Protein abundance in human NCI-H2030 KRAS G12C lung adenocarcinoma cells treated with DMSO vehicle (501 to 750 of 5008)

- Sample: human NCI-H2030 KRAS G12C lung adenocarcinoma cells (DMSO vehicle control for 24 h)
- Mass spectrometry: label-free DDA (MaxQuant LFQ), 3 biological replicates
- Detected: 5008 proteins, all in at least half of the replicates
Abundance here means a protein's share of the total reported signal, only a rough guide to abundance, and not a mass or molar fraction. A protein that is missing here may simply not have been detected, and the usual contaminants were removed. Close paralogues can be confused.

| Symbol | Protein | Share (%) |
| --- | --- | --- |
| PSMC6 | 26S proteasome regulatory subunit 10B | 0.04 |
| PSME1 | Proteasome activator complex subunit 1 | 0.04 |
| SSBP1 | Single-stranded DNA-binding protein, mitochondrial | 0.04 |
| CYB5R3 | NADH-cytochrome b5 reductase 3 | 0.04 |
| PSMC1 | 26S proteasome regulatory subunit 4 | 0.04 |
| CHORDC1 | Cysteine and histidine-rich domain-containing protein 1 | 0.04 |
| SLC33A1 | Acetyl-coenzyme A transporter 1 | 0.039 |
| PSMA2 | Proteasome subunit alpha type-2 | 0.039 |
| COPZ1 | Coatomer subunit zeta-1 | 0.039 |
| IPO4 | Importin-4 | 0.039 |
| MAP4 | Microtubule-associated protein 4 | 0.039 |
| EIF3I | Eukaryotic translation initiation factor 3 subunit I | 0.039 |
| COX4I1 | Cytochrome c oxidase subunit 4 isoform 1, mitochondrial | 0.039 |
| RUVBL2 | RuvB-like 2 | 0.039 |
| EIF3M | Eukaryotic translation initiation factor 3 subunit M | 0.039 |
| ISYNA1 | Inositol-3-phosphate synthase 1 | 0.039 |
| ILF3 | Interleukin enhancer-binding factor 3 | 0.039 |
| MYOF | Myoferlin | 0.039 |
| LMAN2 | Vesicular integral-membrane protein VIP36 | 0.038 |
| ATP5PO | ATP synthase peripheral stalk subunit OSCP, mitochondrial | 0.038 |
| U2AF2 | Splicing factor U2AF 65 kDa subunit | 0.038 |
| NFKB2 | Nuclear factor NF-kappa-B p100 subunit | 0.038 |
| ETFB | Electron transfer flavoprotein subunit beta | 0.038 |
| ANP32B | Acidic leucine-rich nuclear phosphoprotein 32 family member B | 0.038 |
| PARP1 | Poly [ADP-ribose] polymerase 1 | 0.038 |
| HAT1 | Histone acetyltransferase type B catalytic subunit | 0.038 |
| CPNE1 | Copine-1 | 0.038 |
| PYGB | Glycogen phosphorylase, brain form | 0.038 |
| PSMC5 | 26S proteasome regulatory subunit 8 | 0.038 |
| IMMT | MICOS complex subunit MIC60 | 0.038 |
| PRPF19 | Pre-mRNA-processing factor 19 | 0.038 |
| UFC1 | Ubiquitin-fold modifier-conjugating enzyme 1 | 0.038 |
| TP53I3 | Quinone oxidoreductase PIG3 | 0.038 |
| IPO7 | Importin-7 | 0.038 |
| B2M | Beta-2-microglobulin | 0.037 |
| RTCB | RNA-splicing ligase RtcB homolog | 0.037 |
| HMGB2 | High mobility group protein B2 | 0.037 |
| PRKDC | DNA-dependent protein kinase catalytic subunit | 0.037 |
| TFPI2 | Tissue factor pathway inhibitor 2 | 0.037 |
| TMED10 | Transmembrane emp24 domain-containing protein 10 | 0.037 |
| PSMA6 | Proteasome subunit alpha type-6 | 0.037 |
| CAND1 | Cullin-associated NEDD8-dissociated protein 1 | 0.037 |
| MYL12B/MYL12A | Myosin regulatory light chain 12B | 0.037 |
| CD44 | CD44 antigen | 0.037 |
| TXNL1 | Thioredoxin-like protein 1 | 0.037 |
| XPO1 | Exportin-1 | 0.037 |
| DUT | Deoxyuridine 5'-triphosphate nucleotidohydrolase, mitochondrial | 0.037 |
| AP2B1 | AP-2 complex subunit beta | 0.037 |
| DDB1 | DNA damage-binding protein 1 | 0.037 |
| FUBP1 | Far upstream element-binding protein 1 | 0.037 |
| REEP5 | Receptor expression-enhancing protein 5 | 0.037 |
| ANXA7 | Annexin A7 | 0.037 |
| FERMT2 | Fermitin family homolog 2 | 0.037 |
| IPO5 | Importin-5 | 0.036 |
| DDX17 | Probable ATP-dependent RNA helicase DDX17 | 0.036 |
| RB1CC1 | RB1-inducible coiled-coil protein 1 | 0.036 |
| SF3B4 | Splicing factor 3B subunit 4 | 0.036 |
| DLST | Dihydrolipoyllysine-residue succinyltransferase component of 2-oxoglutarate dehydrogenase complex, mitochondrial | 0.036 |
| TPD52 | Tumor protein D52 | 0.036 |
| MYO1C | Unconventional myosin-Ic | 0.036 |
| ANXA4 | Annexin A4 | 0.036 |
| CTPS1 | CTP synthase 1 | 0.036 |
| CTTN | Src substrate cortactin | 0.036 |
| EIF5B | Eukaryotic translation initiation factor 5B | 0.036 |
| TPP1 | Tripeptidyl-peptidase 1 | 0.036 |
| EIF5 | Eukaryotic translation initiation factor 5 | 0.036 |
| TCEA1 | Transcription elongation factor A protein 1 | 0.036 |
| KHSRP | Far upstream element-binding protein 2 | 0.036 |
| VPS35 | Vacuolar protein sorting-associated protein 35 | 0.036 |
| TAF15 | TATA-binding protein-associated factor 2N | 0.035 |
| SF3B3 | Splicing factor 3B subunit 3 | 0.035 |
| CAPZB | F-actin-capping protein subunit beta | 0.035 |
| YWHAH | 14-3-3 protein eta | 0.035 |
| GBA1 | Lysosomal acid glucosylceramidase | 0.035 |
| ARPC5 | Actin-related protein 2/3 complex subunit 5 | 0.035 |
| ELAVL1 | ELAV-like protein 1 | 0.035 |
| DDX3X/DDX3Y | ATP-dependent RNA helicase DDX3X | 0.035 |
| EIF4B | Eukaryotic translation initiation factor 4B | 0.035 |
| CAP2 | Adenylyl cyclase-associated protein 2 | 0.035 |
| H2AC21 | Histone H2A type 2-B | 0.035 |
| CBR3 | Carbonyl reductase [NADPH] 3 | 0.035 |
| SERPINB6 | Serpin B6 | 0.035 |
| EIF3F | Eukaryotic translation initiation factor 3 subunit F | 0.035 |
| RTN3 | Reticulon-3 | 0.035 |
| EHD1 | EH domain-containing protein 1 | 0.034 |
| COPA | Coatomer subunit alpha | 0.034 |
| CNDP2 | Cytosolic non-specific dipeptidase | 0.034 |
| SPTBN1 | Spectrin beta chain, non-erythrocytic 1 | 0.034 |
| DNAJA2 | DnaJ homolog subfamily A member 2 | 0.034 |
| CRIP1 | Cysteine-rich protein 1 | 0.034 |
| COPG1 | Coatomer subunit gamma-1 | 0.034 |
| SEC13 | Protein SEC13 homolog | 0.034 |
| NASP | Nuclear autoantigenic sperm protein | 0.034 |
| NOP58 | Nucleolar protein 58 | 0.034 |
| SEPTIN9 | Septin-9 | 0.034 |
| CAPNS1 | Calpain small subunit 1 | 0.034 |
| RAB7A | Ras-related protein Rab-7a | 0.033 |
| GNG12 | Guanine nucleotide-binding protein G(I)/G(S)/G(O) subunit gamma-12 | 0.033 |
| COPE | Coatomer subunit epsilon | 0.033 |
| CORO1B | Coronin-1B | 0.033 |
| PSMA4 | Proteasome subunit alpha type-4 | 0.033 |
| MARS1 | Methionine--tRNA ligase, cytoplasmic | 0.033 |
| GFPT1 | Glutamine--fructose-6-phosphate aminotransferase [isomerizing] 1 | 0.033 |
| TMPO | Lamina-associated polypeptide 2, isoform alpha | 0.033 |
| EDC4 | Enhancer of mRNA-decapping protein 4 | 0.033 |
| HNRNPH3 | Heterogeneous nuclear ribonucleoprotein H3 | 0.033 |
| DDX39A | ATP-dependent RNA helicase DDX39A | 0.033 |
| JUP | Junction plakoglobin | 0.033 |
| FARSA | Phenylalanine--tRNA ligase alpha subunit | 0.033 |
| IL18 | Interleukin-18 | 0.033 |
| SYNE1 | Nesprin-1 | 0.033 |
| ATP1A1 | Sodium/potassium-transporting ATPase subunit alpha-1 | 0.033 |
| MAT2A | S-adenosylmethionine synthase isoform type-2 | 0.033 |
| GCLM | Glutamate--cysteine ligase regulatory subunit | 0.032 |
| PSMD12 | 26S proteasome non-ATPase regulatory subunit 12 | 0.032 |
| DDX21 | Nucleolar RNA helicase 2 | 0.032 |
| SRSF2 | Serine/arginine-rich splicing factor 2 | 0.032 |
| RBBP7 | Histone-binding protein RBBP7 | 0.032 |
| SSRP1 | FACT complex subunit SSRP1 | 0.032 |
| PFDN2 | Prefoldin subunit 2 | 0.032 |
| MCM2 | DNA replication licensing factor MCM2 | 0.032 |
| ATP5PB | ATP synthase peripheral stalk subunit b, mitochondrial | 0.032 |
| SMS | Spermine synthase | 0.032 |
| NUDT21 | Cleavage and polyadenylation specificity factor subunit 5 | 0.032 |
| PUF60 | Poly(U)-binding-splicing factor PUF60 | 0.032 |
| PLOD2 | Procollagen-lysine,2-oxoglutarate 5-dioxygenase 2 | 0.032 |
| TXNDC17 | Thioredoxin domain-containing protein 17 | 0.032 |
| RPL37A | Large ribosomal subunit protein eL43 | 0.032 |
| HNRNPR | Heterogeneous nuclear ribonucleoprotein R | 0.032 |
| DDX6 | Probable ATP-dependent RNA helicase DDX6 | 0.032 |
| EIF3C/EIF3CL | Eukaryotic translation initiation factor 3 subunit C | 0.032 |
| PGM1 | Phosphoglucomutase-1 | 0.032 |
| SF3B2 | Splicing factor 3B subunit 2 | 0.032 |
| ENO2 | Gamma-enolase | 0.032 |
| PEPD | Xaa-Pro dipeptidase | 0.032 |
| LMAN1 | Protein ERGIC-53 | 0.032 |
| CNP | 2',3'-cyclic-nucleotide 3'-phosphodiesterase | 0.032 |
| HMOX1 | Heme oxygenase 1 | 0.032 |
| TARS1 | Threonine--tRNA ligase 1, cytoplasmic | 0.031 |
| MFF | Mitochondrial fission factor | 0.031 |
| DDT/DDTL | D-dopachrome decarboxylase | 0.031 |
| STRAP | Serine-threonine kinase receptor-associated protein | 0.031 |
| AIMP1 | Aminoacyl tRNA synthase complex-interacting multifunctional protein 1 | 0.031 |
| PAFAH1B2 | Platelet-activating factor acetylhydrolase IB subunit alpha2 | 0.031 |
| RDX | Radixin | 0.031 |
| ADAR | Double-stranded RNA-specific adenosine deaminase | 0.031 |
| TUBA1C | Tubulin alpha-1C chain | 0.031 |
| MTHFD2 | Bifunctional methylenetetrahydrofolate dehydrogenase/cyclohydrolase, mitochondrial | 0.031 |
| CAD | Multifunctional protein CAD | 0.031 |
| DSTN | Destrin | 0.031 |
| CACYBP | Calcyclin-binding protein | 0.031 |
| PPM1G | Protein phosphatase 1G | 0.031 |
| SNU13 | NHP2-like protein 1 | 0.031 |
| SEC22B | Vesicle-trafficking protein SEC22b | 0.03 |
| IGF2BP3 | Insulin-like growth factor 2 mRNA-binding protein 3 | 0.03 |
| RBBP4 | Histone-binding protein RBBP4 | 0.03 |
| CUTA | Protein CutA | 0.03 |
| MANF | Mesencephalic astrocyte-derived neurotrophic factor | 0.03 |
| CORO1C | Coronin-1C | 0.03 |
| BLVRA | Biliverdin reductase A | 0.03 |
| GPD2 | Glycerol-3-phosphate dehydrogenase, mitochondrial | 0.03 |
| PSAP | Prosaposin | 0.03 |
| MCM5 | DNA replication licensing factor MCM5 | 0.03 |
| GMFB | Glia maturation factor beta | 0.03 |
| NPM3 | Nucleoplasmin-3 | 0.03 |
| PSMC4 | 26S proteasome regulatory subunit 6B | 0.03 |
| SAFB | Scaffold attachment factor B1 | 0.03 |
| TMEM205 | Transmembrane protein 205 | 0.03 |
| PSMD4 | 26S proteasome non-ATPase regulatory subunit 4 | 0.03 |
| AKR1C2 | Aldo-keto reductase family 1 member C2 | 0.03 |
| RBM3 | RNA-binding protein 3 | 0.03 |
| RPS4Y1 | Small ribosomal subunit protein eS4, Y isoform 1 | 0.03 |
| RAB1B | Ras-related protein Rab-1B | 0.03 |
| LYPLA2 | Acyl-protein thioesterase 2 | 0.03 |
| EIF4G1 | Eukaryotic translation initiation factor 4 gamma 1 | 0.029 |
| SSR4 | Translocon-associated protein subunit delta | 0.029 |
| BANF1 | Barrier-to-autointegration factor | 0.029 |
| FH | Fumarate hydratase, mitochondrial | 0.029 |
| ECHS1 | Enoyl-CoA hydratase, mitochondrial | 0.029 |
| HMGB3 | High mobility group protein B3 | 0.029 |
| RBM39 | RNA-binding protein 39 | 0.029 |
| BTF3L4 | Transcription factor BTF3 homolog 4 | 0.029 |
| GALE | UDP-glucose 4-epimerase | 0.029 |
| SEPTIN11 | Septin-11 | 0.029 |
| RNH1 | Ribonuclease inhibitor | 0.029 |
| SLIRP | SRA stem-loop-interacting RNA-binding protein, mitochondrial | 0.029 |
| SF3A1 | Splicing factor 3A subunit 1 | 0.029 |
| PSMB5 | Proteasome subunit beta type-5 | 0.029 |
| TFG | Protein TFG | 0.029 |
| DYNC1LI2 | Cytoplasmic dynein 1 light intermediate chain 2 | 0.029 |
| GSPT1 | Eukaryotic peptide chain release factor GTP-binding subunit ERF3A | 0.029 |
| RANGAP1 | Ran GTPase-activating protein 1 | 0.029 |
| LXN | Latexin | 0.029 |
| SAR1A | Small COPII coat GTPase SAR1A | 0.029 |
| PPP2CA | Serine/threonine-protein phosphatase 2A catalytic subunit alpha isoform | 0.029 |
| GNPNAT1 | Glucosamine 6-phosphate N-acetyltransferase | 0.029 |
| NAMPT | Nicotinamide phosphoribosyltransferase | 0.029 |
| ARF4 | ADP-ribosylation factor 4 | 0.029 |
| ADRM1 | Proteasomal ubiquitin receptor ADRM1 | 0.029 |
| HADH | Hydroxyacyl-coenzyme A dehydrogenase, mitochondrial | 0.028 |
| TMEM109 | Voltage-gated monoatomic cation channel TMEM109 | 0.028 |
| AFG2A | ATPase family gene 2 protein homolog A | 0.028 |
| MYBBP1A | Myb-binding protein 1A | 0.028 |
| RAB2A | Ras-related protein Rab-2A | 0.028 |
| PCMT1 | Protein-L-isoaspartate(D-aspartate) O-methyltransferase | 0.028 |
| GNB1 | Guanine nucleotide-binding protein G(I)/G(S)/G(T) subunit beta-1 | 0.028 |
| ASPH | Aspartyl/asparaginyl beta-hydroxylase | 0.028 |
| OTUB1 | Ubiquitin thioesterase OTUB1 | 0.028 |
| SRP9 | Signal recognition particle 9 kDa protein | 0.028 |
| SH3BGRL3 | SH3 domain-binding glutamic acid-rich-like protein 3 | 0.028 |
| PDCD6IP | Programmed cell death 6-interacting protein | 0.028 |
| PCBD1 | Pterin-4-alpha-carbinolamine dehydratase | 0.028 |
| ABCE1 | ATP-binding cassette sub-family E member 1 | 0.028 |
| EIF3E | Eukaryotic translation initiation factor 3 subunit E | 0.028 |
| UBE2L3 | Ubiquitin-conjugating enzyme E2 L3 | 0.028 |
| QARS1 | Glutamine--tRNA ligase | 0.028 |
| ARPC2 | Actin-related protein 2/3 complex subunit 2 | 0.028 |
| GOT1 | Aspartate aminotransferase, cytoplasmic | 0.028 |
| TES | Testin | 0.028 |
| ADK | Adenosine kinase | 0.028 |
| MAP2 | Microtubule-associated protein 2 | 0.027 |
| CKAP4 | Cytoskeleton-associated protein 4 | 0.027 |
| HNRNPUL1 | Heterogeneous nuclear ribonucleoprotein U-like protein 1 | 0.027 |
| EIF3D | Eukaryotic translation initiation factor 3 subunit D | 0.027 |
| SUPT16H | FACT complex subunit SPT16 | 0.027 |
| PCNA | Proliferating cell nuclear antigen | 0.027 |
| BUB3 | Mitotic checkpoint protein BUB3 | 0.027 |
| SFXN1 | Sideroflexin-1 | 0.027 |
| PPT1 | Palmitoyl-protein thioesterase 1 | 0.027 |
| UAP1 | UDP-N-acetylhexosamine pyrophosphorylase | 0.027 |
| HSPH1 | Heat shock protein 105 kDa | 0.027 |
| PAFAH1B3 | Platelet-activating factor acetylhydrolase IB subunit alpha1 | 0.027 |
| ATP5F1C | ATP synthase F(1) complex subunit gamma, mitochondrial | 0.027 |
| PSMA3 | Proteasome subunit alpha type-3 | 0.027 |
| LYPLA1 | Acyl-protein thioesterase 1 | 0.027 |
| ESD | S-formylglutathione hydrolase | 0.027 |
| JPT1 | Jupiter microtubule associated homolog 1 | 0.027 |
| LIMA1 | LIM domain and actin-binding protein 1 | 0.027 |
| TUBB6 | Tubulin beta-6 chain | 0.027 |
| USP14 | Ubiquitin carboxyl-terminal hydrolase 14 | 0.027 |
| PRKAR2A | cAMP-dependent protein kinase type II-alpha regulatory subunit | 0.027 |
| ATP6V1B2 | V-type proton ATPase subunit B, brain isoform | 0.027 |
| ADH5 | Alcohol dehydrogenase class-3 | 0.027 |
| PRMT5 | Protein arginine N-methyltransferase 5 | 0.027 |
| LONP1 | Lon protease homolog, mitochondrial | 0.027 |
| UBE2V1 | Ubiquitin-conjugating enzyme E2 variant 1 | 0.027 |
| ALDH18A1 | Delta-1-pyrroline-5-carboxylate synthase | 0.027 |
| FKBP10 | Peptidyl-prolyl cis-trans isomerase FKBP10 | 0.027 |
| PYGM | Glycogen phosphorylase, muscle form | 0.027 |
| ATP5MG | ATP synthase F(0) complex subunit g, mitochondrial | 0.027 |